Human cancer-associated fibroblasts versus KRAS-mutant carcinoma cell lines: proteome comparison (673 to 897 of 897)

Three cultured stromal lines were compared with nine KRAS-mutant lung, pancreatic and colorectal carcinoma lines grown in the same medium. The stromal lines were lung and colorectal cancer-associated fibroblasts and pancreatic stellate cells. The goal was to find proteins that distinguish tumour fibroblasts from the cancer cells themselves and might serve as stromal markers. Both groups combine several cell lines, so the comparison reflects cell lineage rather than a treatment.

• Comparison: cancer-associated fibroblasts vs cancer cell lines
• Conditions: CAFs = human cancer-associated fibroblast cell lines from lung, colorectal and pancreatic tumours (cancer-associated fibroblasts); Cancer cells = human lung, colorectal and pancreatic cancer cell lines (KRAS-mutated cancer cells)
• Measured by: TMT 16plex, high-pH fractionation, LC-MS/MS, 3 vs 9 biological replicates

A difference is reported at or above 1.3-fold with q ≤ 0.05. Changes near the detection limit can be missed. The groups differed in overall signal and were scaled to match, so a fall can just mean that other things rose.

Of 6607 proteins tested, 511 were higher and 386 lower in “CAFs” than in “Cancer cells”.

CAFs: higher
• ACO1 Cytoplasmic aconitate hydratase | 2.7-fold, 3/3 agree
• TNFRSF10B Tumor necrosis factor receptor superfamily member 10B | 2.7-fold, 3/3 agree
• RTN4 Reticulon-4 | 2.7-fold, 3/3 agree
• RAB8B Ras-related protein Rab-8B | 2.7-fold, 3/3 agree
• ARPC1A Actin-related protein 2/3 complex subunit 1A | 2.7-fold, 3/3 agree
• TRAPPC8 Trafficking protein particle complex subunit 8 | 2.7-fold, 3/3 agree
• TRIM3 Tripartite motif-containing protein 3 | 2.7-fold, 3/3 agree
• HCFC2 Host cell factor 2 | 2.6-fold, 3/3 agree
• NAGA Alpha-N-acetylgalactosaminidase | 2.6-fold, 3/3 agree
• ABHD12 Lysophosphatidylserine lipase ABHD12 | 2.6-fold, 3/3 agree
• ITGAV Integrin alpha-V | 2.6-fold, 3/3 agree
• TOM1L2 TOM1-like protein 2 | 2.6-fold, 3/3 agree
• CALR Calreticulin | 2.6-fold, 3/3 agree
• HAUS5 HAUS augmin-like complex subunit 5 | 2.6-fold, 3/3 agree
• PPIB Peptidyl-prolyl cis-trans isomerase B | 2.6-fold, 3/3 agree
• ARPC5 Actin-related protein 2/3 complex subunit 5 | 2.6-fold, 3/3 agree
• BMP2K BMP-2-inducible protein kinase | 2.5-fold, 3/3 agree
• SELENON Selenoprotein N | 2.5-fold, 3/3 agree
• H6PD GDH/6PGL endoplasmic bifunctional protein | 2.5-fold, 3/3 agree
• PI4K2B Phosphatidylinositol 4-kinase type 2-beta | 2.5-fold, 3/3 agree
• WDFY1 WD repeat and FYVE domain-containing protein 1 | 2.5-fold, 3/3 agree
• DSTN Destrin | 2.5-fold, 3/3 agree
• FYCO1 FYVE and coiled-coil domain-containing protein 1 | 2.5-fold, 3/3 agree
• RNH1 Ribonuclease inhibitor | 2.5-fold, 3/3 agree
• ZC3H7B Zinc finger CCCH domain-containing protein 7B | 2.5-fold, 3/3 agree
• SEC13 Protein SEC13 homolog | 2.5-fold, 3/3 agree
• NUMBL Numb-like protein | 2.5-fold, 3/3 agree
• SLC12A4 Solute carrier family 12 member 4 | 2.5-fold, 3/3 agree
• VCL Vinculin | 2.5-fold, 3/3 agree
• RTL8B Retrotransposon Gag-like protein 8B | 2.5-fold, 3/3 agree
• HSPA5 Endoplasmic reticulum chaperone BiP | 2.4-fold, 3/3 agree
• TMEM115 Transmembrane protein 115 | 2.4-fold, 3/3 agree
• MAN2A1 Alpha-mannosidase 2 | 2.4-fold, 3/3 agree
• VAMP3 Vesicle-associated membrane protein 3 | 2.4-fold, 3/3 agree
• SSR1 Translocon-associated protein subunit alpha | 2.4-fold, 3/3 agree
• DYNC2H1 Cytoplasmic dynein 2 heavy chain 1 | 2.4-fold, 3/3 agree
• EEA1 Early endosome antigen 1 | 2.4-fold, 3/3 agree
• PPP3CB Serine/threonine-protein phosphatase 2B catalytic subunit beta isoform | 2.4-fold, 3/3 agree
• HDLBP Vigilin | 2.4-fold, 3/3 agree
• AAK1 AP2-associated protein kinase 1 | 2.4-fold, 3/3 agree
• ARHGAP1 Rho GTPase-activating protein 1 | 2.4-fold, 3/3 agree
• CLSTN1 Calsyntenin-1 | 2.4-fold, 3/3 agree
• RILPL1 RILP-like protein 1 | 2.4-fold, 3/3 agree
• TMEM43 Transmembrane protein 43 | 2.4-fold, 3/3 agree
• ADPGK ADP-dependent glucokinase | 2.4-fold, 3/3 agree
• MYO9B Unconventional myosin-IXb | 2.4-fold, 3/3 agree
• MAP7D1 MAP7 domain-containing protein 1 | 2.4-fold, 3/3 agree
• ACTBL2 Beta-actin-like protein 2 | 2.3-fold, 3/3 agree
• DBN1 Drebrin | 2.3-fold, 3/3 agree
• DCTD Deoxycytidylate deaminase | 2.3-fold, 3/3 agree
• RABEP2 Rab GTPase-binding effector protein 2 | 2.3-fold, 3/3 agree
• MAPKAPK2 MAP kinase-activated protein kinase 2 | 2.3-fold, 3/3 agree
• SUMF2 Inactive C-alpha-formylglycine-generating enzyme 2 | 2.3-fold, 3/3 agree
• ICMT Protein-S-isoprenylcysteine O-methyltransferase | 2.3-fold, 3/3 agree
• AP2M1 AP-2 complex subunit mu | 2.3-fold, 3/3 agree
• TMEM165 Putative divalent cation/proton antiporter TMEM165 | 2.3-fold, 3/3 agree
• PRKACA cAMP-dependent protein kinase catalytic subunit alpha | 2.3-fold, 3/3 agree
• SNX29 Sorting nexin-29 | 2.3-fold, 3/3 agree
• PEX11B Peroxisomal membrane protein 11B | 2.2-fold, 3/3 agree
• ZHX3 Zinc fingers and homeoboxes protein 3 | 2.2-fold, 3/3 agree
• GCC2 GRIP and coiled-coil domain-containing protein 2 | 2.2-fold, 3/3 agree
• CAP1 Adenylyl cyclase-associated protein 1 | 2.2-fold, 3/3 agree
• MMAA Methylmalonic aciduria type A protein, mitochondrial | 2.2-fold, 3/3 agree
• SURF4 Surfeit locus protein 4 | 2.2-fold, 3/3 agree
• TRIM32 E3 ubiquitin-protein ligase TRIM32 | 2.2-fold, 3/3 agree
• B3GALT6 Beta-1,3-galactosyltransferase 6 | 2.2-fold, 3/3 agree
• ALAD Delta-aminolevulinic acid dehydratase | 2.2-fold, 3/3 agree
• STXBP5 Syntaxin-binding protein 5 | 2.2-fold, 3/3 agree
• ACTR2 Actin-related protein 2 | 2.2-fold, 3/3 agree
• CEP350 Centrosome-associated protein 350 | 2.2-fold, 3/3 agree
• ARPC4 Actin-related protein 2/3 complex subunit 4 | 2.2-fold, 3/3 agree
• RBMS1 RNA-binding motif, single-stranded-interacting protein 1 | 2.2-fold, 3/3 agree
• SNTB2 Beta-2-syntrophin | 2.2-fold, 3/3 agree
• SEL1L Protein sel-1 homolog 1 | 2.2-fold, 3/3 agree
• PACS1 Phosphofurin acidic cluster sorting protein 1 | 2.2-fold, 3/3 agree
• MAP4 Microtubule-associated protein 4 | 2.2-fold, 3/3 agree
• MGRN1 E3 ubiquitin-protein ligase MGRN1 | 2.2-fold, 3/3 agree
• CARS1 Cysteine--tRNA ligase, cytoplasmic | 2.2-fold, 3/3 agree
• DNASE2 Deoxyribonuclease-2-alpha | 2.1-fold, 3/3 agree
• GOLGA4 Golgin subfamily A member 4 | 2.1-fold, 3/3 agree
• GALNT2 Polypeptide N-acetylgalactosaminyltransferase 2 | 2.1-fold, 3/3 agree
• CTBS Di-N-acetylchitobiase | 2.1-fold, 3/3 agree
• MINDY3 Ubiquitin carboxyl-terminal hydrolase MINDY-3 | 2.1-fold, 3/3 agree
• POTEJ POTE ankyrin domain family member J | 2.1-fold, 3/3 agree
• VPS37A Vacuolar protein sorting-associated protein 37A | 2.1-fold, 3/3 agree
• SEPTIN2 Septin-2 | 2.1-fold, 3/3 agree
• AP2A1 AP-2 complex subunit alpha-1 | 2.1-fold, 3/3 agree
• SOD2 Superoxide dismutase [Mn], mitochondrial | 2.1-fold, 3/3 agree
• LRRFIP2 Leucine-rich repeat flightless-interacting protein 2 | 2.1-fold, 3/3 agree
• GNA11 Guanine nucleotide-binding protein subunit alpha-11 | 2.1-fold, 3/3 agree
• HOOK3 Protein Hook homolog 3 | 2.1-fold, 3/3 agree
• GOLGA2 Golgin subfamily A member 2 | 2.1-fold, 3/3 agree
• PDIA5 Protein disulfide-isomerase A5 | 2.1-fold, 3/3 agree
• SLC31A1 High affinity copper uptake protein 1 | 2.1-fold, 3/3 agree
• ARAF Serine/threonine-protein kinase A-Raf | 2.1-fold, 3/3 agree
• SLC35B2 Adenosine 3'-phospho 5'-phosphosulfate transporter 1 | 2.1-fold, 3/3 agree
• P4HB Protein disulfide-isomerase | 2.1-fold, 3/3 agree
• MTMR6 Phosphatidylinositol-3,5-bisphosphate 3-phosphatase MTMR6 | 2.1-fold, 3/3 agree
• PPP2R5B Serine/threonine-protein phosphatase 2A 56 kDa regulatory subunit beta isoform | 2.1-fold, 3/3 agree
• NBAS NBAS subunit of NRZ tethering complex | 2-fold, 3/3 agree
• SH3GLB1 Endophilin-B1 | 2-fold, 3/3 agree
• NAAA N-acylethanolamine-hydrolyzing acid amidase | 2-fold, 3/3 agree
• MKRN2 E3 ubiquitin-protein ligase makorin-2 | 2-fold, 3/3 agree
• HSP90B1 Endoplasmin | 2-fold, 3/3 agree
• ACTR1A Alpha-centractin | 2-fold, 3/3 agree
• DCTN2 Dynactin subunit 2 | 2-fold, 3/3 agree
• RDH14 Retinol dehydrogenase 14 | 2-fold, 3/3 agree
• PPP6R2 Serine/threonine-protein phosphatase 6 regulatory subunit 2 | 2-fold, 3/3 agree
• MAN1A2 Mannosyl-oligosaccharide 1,2-alpha-mannosidase IB | 2-fold, 3/3 agree
• TRIO Triple functional domain protein | 2-fold, 3/3 agree
• TMED9 Transmembrane emp24 domain-containing protein 9 | 2-fold, 3/3 agree
• USO1 General vesicular transport factor p115 | 2-fold, 3/3 agree
• SLAIN2 SLAIN motif-containing protein 2 | 2-fold, 3/3 agree
• SEC61B Protein transport protein Sec61 subunit beta | 2-fold, 3/3 agree
• SEPTIN7 Septin-7 | 2-fold, 3/3 agree
• CASP3 Caspase-3 | 2-fold, 3/3 agree
• RRAS2 Ras-related protein R-Ras2 | 1.9-fold, 3/3 agree
• PPP1R12A Protein phosphatase 1 regulatory subunit 12A | 1.9-fold, 3/3 agree
• TRAPPC12 Trafficking protein particle complex subunit 12 | 1.9-fold, 3/3 agree
• TBCEL Tubulin-specific chaperone cofactor E-like protein | 1.9-fold, 3/3 agree
• DCTN3 Dynactin subunit 3 | 1.9-fold, 3/3 agree
• BAG3 BAG family molecular chaperone regulator 3 | 1.9-fold, 3/3 agree
• EPN1 Epsin-1 | 1.9-fold, 3/3 agree
• GOLGA3 Golgin subfamily A member 3 | 1.9-fold, 3/3 agree
• DCTN4 Dynactin subunit 4 | 1.9-fold, 3/3 agree
• GARS1 Glycine--tRNA ligase | 1.9-fold, 3/3 agree
• ITSN1 Intersectin-1 | 1.9-fold, 3/3 agree
• SDF4 45 kDa calcium-binding protein | 1.9-fold, 3/3 agree
• WASH2P WAS protein family homolog 2 | 1.9-fold, 3/3 agree
• ATP6V1H V-type proton ATPase subunit H | 1.9-fold, 3/3 agree
• ADH5 Alcohol dehydrogenase class-3 | 1.9-fold, 3/3 agree
• ACTR3 Actin-related protein 3 | 1.9-fold, 3/3 agree
• KIDINS220 Kinase D-interacting substrate of 220 kDa | 1.9-fold, 3/3 agree
• KIAA2013 Uncharacterized protein KIAA2013 | 1.9-fold, 3/3 agree
• BPNT2 Golgi-resident adenosine 3',5'-bisphosphate 3'-phosphatase | 1.9-fold, 3/3 agree
• ACTR10 Actin-related protein 10 | 1.8-fold, 3/3 agree
• SAR1A Small COPII coat GTPase SAR1A | 1.8-fold, 3/3 agree
• SCFD2 Sec1 family domain-containing protein 2 | 1.8-fold, 3/3 agree
• CCDC22 Coiled-coil domain-containing protein 22 | 1.8-fold, 3/3 agree
• TMEM214 Transmembrane protein 214 | 1.8-fold, 3/3 agree
• ARPC1B Actin-related protein 2/3 complex subunit 1B | 1.8-fold, 3/3 agree
• EIF4E Eukaryotic translation initiation factor 4E | 1.8-fold, 3/3 agree
• RNF31 E3 ubiquitin-protein ligase RNF31 | 1.8-fold, 3/3 agree
• ZC3H7A Zinc finger CCCH domain-containing protein 7A | 1.8-fold, 3/3 agree
• EIF4G3 Eukaryotic translation initiation factor 4 gamma 3 | 1.8-fold, 3/3 agree
• UGP2 UTP--glucose-1-phosphate uridylyltransferase | 1.8-fold, 3/3 agree
• EFL1 Elongation factor-like GTPase 1 | 1.8-fold, 3/3 agree
• DCTN1 Dynactin subunit 1 | 1.8-fold, 3/3 agree
• TELO2 Telomere length regulation protein TEL2 homolog | 1.8-fold, 3/3 agree
• RBFOX2 RNA binding protein fox-1 homolog 2 | 1.8-fold, 3/3 agree
• SH3GL1 Endophilin-A2 | 1.8-fold, 3/3 agree
• SSR4 Translocon-associated protein subunit delta | 1.8-fold, 3/3 agree
• SIRT2 NAD-dependent protein deacetylase sirtuin-2 | 1.8-fold, 3/3 agree
• TMED10 Transmembrane emp24 domain-containing protein 10 | 1.8-fold, 3/3 agree
• CCDC93 Coiled-coil domain-containing protein 93 | 1.8-fold, 3/3 agree
• UGGT1 UDP-glucose:glycoprotein glucosyltransferase 1 | 1.7-fold, 3/3 agree
• SWAP70 Switch-associated protein 70 | 1.7-fold, 3/3 agree
• SACM1L Phosphatidylinositol-3-phosphatase SAC1 | 1.7-fold, 3/3 agree
• TRIP4 Activating signal cointegrator 1 | 1.7-fold, 3/3 agree
• KIF1C Kinesin-like protein KIF1C | 1.7-fold, 3/3 agree
• WASHC5 WASH complex subunit 5 | 1.7-fold, 3/3 agree
• NECAP2 Adaptin ear-binding coat-associated protein 2 | 1.7-fold, 3/3 agree
• CAPZB F-actin-capping protein subunit beta | 1.6-fold, 3/3 agree
• PPP1CB Serine/threonine-protein phosphatase PP1-beta catalytic subunit | 1.6-fold, 3/3 agree
• COMMD5 COMM domain-containing protein 5 | 1.6-fold, 3/3 agree
• EXOC7 Exocyst complex component 7 | 1.6-fold, 3/3 agree
• SCYL1 N-terminal kinase-like protein | 1.6-fold, 3/3 agree
• KIF5B Kinesin-1 heavy chain | 1.6-fold, 3/3 agree
• ARPC3 Actin-related protein 2/3 complex subunit 3 | 1.6-fold, 3/3 agree
• GANAB Neutral alpha-glucosidase AB | 1.6-fold, 3/3 agree
• DDOST Dolichyl-diphosphooligosaccharide--protein glycosyltransferase 48 kDa subunit | 1.5-fold, 3/3 agree
• TMED2 Transmembrane emp24 domain-containing protein 2 | 1.5-fold, 3/3 agree
• SEC23IP SEC23-interacting protein | 1.5-fold, 3/3 agree
• GOSR2 Golgi SNAP receptor complex member 2 | 1.5-fold, 3/3 agree
• PDCD6IP Programmed cell death 6-interacting protein | 1.5-fold, 3/3 agree

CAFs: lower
• SMARCA5 SWI/SNF-related matrix-associated actin-dependent regulator of chromatin subfamily A member 5 | 1.8-fold, 3/3 agree
• DSN1 Kinetochore-associated protein DSN1 homolog | 1.8-fold, 3/3 agree
• SMC4 Structural maintenance of chromosomes protein 4 | 1.8-fold, 3/3 agree
• MED21 Mediator of RNA polymerase II transcription subunit 21 | 1.7-fold, 3/3 agree
• RPUSD2 Pseudouridylate synthase RPUSD2 | 1.7-fold, 3/3 agree
• SMC1A Structural maintenance of chromosomes protein 1A | 1.7-fold, 3/3 agree
• RFC1 Replication factor C subunit 1 | 1.7-fold, 3/3 agree
• KDM1A Lysine-specific histone demethylase 1A | 1.7-fold, 3/3 agree
• WDR70 WD repeat-containing protein 70 | 1.7-fold, 3/3 agree
• CDC73 Parafibromin | 1.7-fold, 3/3 agree
• PSME3 Proteasome activator complex subunit 3 | 1.7-fold, 3/3 agree
• ARMC6 Armadillo repeat-containing protein 6 | 1.7-fold, 3/3 agree
• RBBP5 Retinoblastoma-binding protein 5 | 1.7-fold, 3/3 agree
• SMC2 Structural maintenance of chromosomes protein 2 | 1.7-fold, 3/3 agree
• NCAPH Condensin complex subunit 2 | 1.7-fold, 3/3 agree
• CDK12 Cyclin-dependent kinase 12 | 1.7-fold, 3/3 agree
• NUP155 Nuclear pore complex protein Nup155 | 1.7-fold, 3/3 agree
• TFIP11 Tuftelin-interacting protein 11 | 1.7-fold, 3/3 agree
• NOC2L Nucleolar complex protein 2 homolog | 1.7-fold, 3/3 agree
• ERCC3 General transcription and DNA repair factor IIH helicase/translocase subunit XPB | 1.7-fold, 3/3 agree
• NCAPG Condensin complex subunit 3 | 1.6-fold, 3/3 agree
• UTP6 U3 small nucleolar RNA-associated protein 6 homolog | 1.6-fold, 3/3 agree
• POLR2E DNA-directed RNA polymerases I, II, and III subunit RPABC1 | 1.6-fold, 3/3 agree
• SF3B2 Splicing factor 3B subunit 2 | 1.6-fold, 3/3 agree
• TOP1 DNA topoisomerase 1 | 1.6-fold, 3/3 agree
• DHX40 Probable ATP-dependent RNA helicase DHX40 | 1.6-fold, 3/3 agree
• CTNNBL1 Beta-catenin-like protein 1 | 1.6-fold, 3/3 agree
• NOP58 Nucleolar protein 58 | 1.6-fold, 3/3 agree
• NXF1 Nuclear RNA export factor 1 | 1.6-fold, 3/3 agree
• DHX15 ATP-dependent RNA helicase DHX15 | 1.6-fold, 3/3 agree
• AKAP8 A-kinase anchor protein 8 | 1.6-fold, 3/3 agree
• NCAPD2 Condensin complex subunit 1 | 1.6-fold, 3/3 agree
• STIP1 Stress-induced-phosphoprotein 1 | 1.6-fold, 3/3 agree
• DAP3 Small ribosomal subunit protein mS29 | 1.6-fold, 3/3 agree
• SF3B1 Splicing factor 3B subunit 1 | 1.6-fold, 3/3 agree
• RNF40 E3 ubiquitin-protein ligase BRE1B | 1.6-fold, 3/3 agree
• DMAP1 DNA methyltransferase 1-associated protein 1 | 1.6-fold, 3/3 agree
• SUPT5H Transcription elongation factor SPT5 | 1.6-fold, 3/3 agree
• PRPF8 Pre-mRNA-processing-splicing factor 8 | 1.5-fold, 3/3 agree
• CWF19L1 CWF19-like protein 1 | 1.5-fold, 3/3 agree
• AQR RNA helicase aquarius | 1.5-fold, 3/3 agree
• ZFR Zinc finger RNA-binding protein | 1.5-fold, 3/3 agree
• DHX9 ATP-dependent RNA helicase A | 1.5-fold, 3/3 agree
• PRPF40A Pre-mRNA-processing factor 40 homolog A | 1.5-fold, 3/3 agree
• SAFB2 Scaffold attachment factor B2 | 1.5-fold, 3/3 agree
• CPSF2 Cleavage and polyadenylation specificity factor subunit 2 | 1.5-fold, 3/3 agree
• ZNF638 Zinc finger protein 638 | 1.5-fold, 3/3 agree
• TSN Translin | 1.5-fold, 3/3 agree
• RBM14 RNA-binding protein 14 | 1.5-fold, 3/3 agree
• SAP30BP SAP30-binding protein | 1.4-fold, 3/3 agree